## rplN (Large ribosomal subunit protein uL14) in Clostridioides difficile

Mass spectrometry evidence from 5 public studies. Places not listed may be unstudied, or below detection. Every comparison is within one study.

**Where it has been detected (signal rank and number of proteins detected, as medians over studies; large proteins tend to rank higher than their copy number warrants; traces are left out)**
  cultured cells (Clostridioides difficile with Agathobacter rectalis) [#100 of 1700 (1 study)]
  cultured cells [#99 of 1600 (3 studies, 81 to 110)]
  spores [#760 of 1100 (1 study)]

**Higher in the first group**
  co-culture with Bifidobacterium longum (separated by transwell membrane, 10 h) vs monoculture, in Clostridioides difficile ATCC 9689 cells grown in RCM medium in a transwell bottom chamber: 1.8x (n=4)